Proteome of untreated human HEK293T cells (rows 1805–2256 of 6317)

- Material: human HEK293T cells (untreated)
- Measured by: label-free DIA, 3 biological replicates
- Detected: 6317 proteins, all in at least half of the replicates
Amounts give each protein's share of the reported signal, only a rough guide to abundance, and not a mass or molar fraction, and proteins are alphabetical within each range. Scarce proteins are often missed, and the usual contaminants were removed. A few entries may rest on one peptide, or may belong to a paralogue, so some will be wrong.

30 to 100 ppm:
- AAMP
- ABHD11
- ACAA2
- ACADSB
- ACBD5
- ADISSP
- AFDN
- AGPAT1
- AK1
- ALDOC
- AMFR
- ANK3
- ANKHD1
- AP1M1
- AP2A2
- AP3D1
- AP3S1
- APEH
- APOO
- APPL1
- AQR
- ARAF
- ARAP1
- ARF4
- ARFGAP2
- ARHGAP19
- ARID1A
- ARMC6
- ARPC1A
- ASB3
- ATP6V1F
- BCAP31
- BCS1L
- BPNT1
- BUD23
- BUD31
- C8orf33
- CALD1
- CAMK2D
- CC2D1A
- CCDC22
- CCDC43
- CD2BP2
- CD320
- CDC123
- CDK11B/CDK11A
- CGNL1
- CHAF1A
- CHD1L
- CIAO1
- CIRBP
- CISD1
- CKMT1A
- CLP1
- CLPB
- CLPP
- CLPTM1
- CMAS
- CMC1
- CMSS1
- CNP
- COA3
- COA4
- COG1
- COMT
- COX7C
- COX8A
- CPD
- CPSF7
- CREG1
- CSRP2
- CTNNA2
- CTR9
- CTTNBP2NL
- CUL1
- CUL4B
- CUL5
- CWF19L1
- DAP3
- DCAKD
- DCTD
- DCUN1D5
- DDX41
- DERL1
- DHX8
- DIAPH1
- DNAAF5
- DNAI7
- DNAJC9
- DNPEP
- DPH5
- DPYSL4
- DR1
- EFHD2
- EIF2B3
- EIF3G
- EIF3J
- EIF4A2
- EIF4G3
- ELP1
- ENAH
- ENDOG
- ENSA
- EPHB2
- ERO1A
- ESYT2
- EXOC8
- EXOSC1
- EXOSC10
- EXOSC3
- FAH
- FAHD1
- FAM133B/FAM133A
- FAM98A
- FASTKD3
- FBN2
- FBXO21
- FDFT1
- FDX1
- FKBP8
- FOXK1
- GADD45GIP1
- GALK1
- GAR1
- GFUS
- GGCT
- GGH
- GHITM
- GLOD4
- GLRX3
- GLUL
- GMDS
- GMPPA
- GNB1L
- GNL1
- GPAT4
- GRHPR
- GRK2
- GSTK1
- GSTM2
- GTF3C3
- GTF3C5
- GYS1
- H2AC4/H2AC25
- HDAC1
- HEATR3
- HNRNPLL
- HS2ST1
- HSPBP1
- HTATSF1
- HTRA2
- IDE
- IDH3G
- IFT27
- IKBIP
- ILK
- IMPDH1
- INPPL1
- IRF2BP1
- IRF2BP2
- IRF2BPL
- ISOC1
- ITFG1
- JMJD6
- KDM1A
- KIAA1143
- KIF4A
- KLC1
- KPNA3
- KRI1
- LAMTOR4
- LAMTOR5
- LANCL1
- LARS2
- LAS1L
- LDAH
- LGALS3
- LGR4
- LIN7C
- LLGL1
- LMAN2
- LPGAT1
- LRBA
- LSM1
- LSM14A
- LSM2
- LSM7
- LSM8
- LUC7L3
- MAD2L1
- MAN2B1
- MAP1S
- MAP2K2
- MAP9
- MAPK3
- MAPKAPK5
- MARCKSL1
- MBD3
- MBNL1
- MCAT
- METAP1
- MIEF1
- MRGBP
- MRPL15
- MRPL20
- MRPL22
- MRPL44
- MRPS11
- MRPS12
- MRPS34
- MTAP
- MTPN
- MYO1C
- MYO1D
- MYOF
- NBDY
- NBN
- NCAPD2
- NCAPG
- NCOA5
- NDUFA12
- NDUFB11
- NDUFS2
- NDUFS7
- NECTIN2
- NEDD8
- NEK9
- NELFE
- NKRF
- NME3
- NME4
- NOC3L
- NOL6
- NOL7
- NOL9
- NOP10
- NOP14
- NPLOC4
- NSDHL
- NSUN5
- NUCB2
- NUDT16
- NUDT5
- NUMA1
- NUP214
- NUP37
- NUP54
- NUP85
- NUP88
- NXF1
- OGA
- OGDH
- OGFOD1
- OGFR
- OGT
- OXCT1
- P4HA1
- PAF1
- PAK1
- PALLD
- PARN
- PARVA
- PBRM1
- PCM1
- PCYOX1
- PDCD10
- PDCD2L
- PDCL
- PDS5A
- PDXP
- PEBP4
- PI4K2A
- PICALM
- PIGU
- PIK3C2A
- PITRM1
- PLIN3
- PLOD3
- PLPBP
- PM20D2
- PMF1
- PNPO
- POLR1E
- POLR2E
- POLR3K
- POR
- PPFIA1
- PPHLN1
- PPIAL4H
- PPIE
- PPIL4
- PPP2R5C
- PPP4R1
- PPT1
- PRCC
- PRCP
- PRKAA1
- PRKAR2B
- PRMT1
- PRPF3
- PRPSAP1
- PRRC1
- PRRC2B
- PSIP1
- PSMB4
- PSMD12
- PSMG2
- PTPN11
- PTPRF
- PTRH2
- PYGL
- QTRT2
- RAB11A
- RAB11FIP1
- RAB13
- RAB21
- RAB28
- RAB31
- RAB5B
- RAD23A
- RAD23B
- RALA
- RANBP3
- RBM17
- RBM34
- RBM42
- RBX1
- RCN2
- RCOR3
- RDH11
- RDH14
- RFC1
- RIOK2
- RNASEH2A
- RNF213
- RNF40
- RNMT
- RPF2
- RPRD2
- RPS26
- RPS27
- RPS27AP5
- RPS6KA3
- RPS6KB1
- RRAGA
- RRP15
- RRP1B
- RRP9
- RSF1
- RTCA
- RTN3
- SAAL1
- SACM1L
- SAMM50
- SART1
- SASS6
- SCAMP4
- SCFD1
- SCRIB
- SDCBP
- SDF2L1
- SEC23IP
- SEC63
- SEH1L
- SEPTIN11
- SERPINB1
- SFXN2
- SH3GLB2
- SLC11A2
- SLC1A3
- SLC25A11
- SLX9
- SMARCA4
- SMARCB1
- SMIM12
- SNAP29
- SNTB2
- SNX12
- SNX27
- SNX9
- SOAT1
- SPDL1
- SPTBN2
- SREK1
- SRPK2
- SRPRA
- SRSF5
- STEEP1
- STXBP3
- SUCLG2
- SUGT1
- SUPT5H
- SUPT6H
- SUZ12
- SYF2
- SYPL1
- TAF9
- TAX1BP3
- TBCC
- TBL2
- TBRG4
- TCAF1
- TCEAL4
- TELO2
- TFIP11
- THOC5
- THOC6
- TIAL1
- TIMM10
- TIMM23B
- TLE3
- TMED4
- TMEM201
- TMEM256
- TMX1
- TNKS1BP1
- TOMM40
- TPP2
- TRAPPC1
- TRIM25
- TRIM26
- TRMT1
- TRMT2A
- TRUB1
- TTC21A
- TTC4
- TXNDC12
- U2SURP
- UAP1L1
- UBE2O
- UBE4B
- UCK1
- UQCC6
- UQCRH
- UROD
- USP11
- UTP14A
- UTP4
- VAMP2
- VPS29
- WDR11
- WDR46
- WDR54
- WDR82
- WIZ
- WRNIP1
- WTAP
- YAP1
- YTHDC2
- ZFPL1
- ZFYVE16
- ZNF207